## Nucleoside phosphorylase, putative (Tc00.1047053509569.100), Trypanosoma cruzi

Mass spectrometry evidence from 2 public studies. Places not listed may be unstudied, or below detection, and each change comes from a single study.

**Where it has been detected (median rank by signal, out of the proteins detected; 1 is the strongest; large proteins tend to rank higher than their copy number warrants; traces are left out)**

epimastigotes | rank 120 of 7500 (1 study)
cultured cells | rank 72 of 1900 (1 study)
trypomastigotes | rank 120 of 3400 (1 study)
amastigotes | rank 320 of 4700 (1 study)
cultured cells | rank 410 of 1900 (1 study)

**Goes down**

amastigote vs epimastigote stage [Trypanosoma cruzi CL Brener parasites]: 3.3-fold (n=8)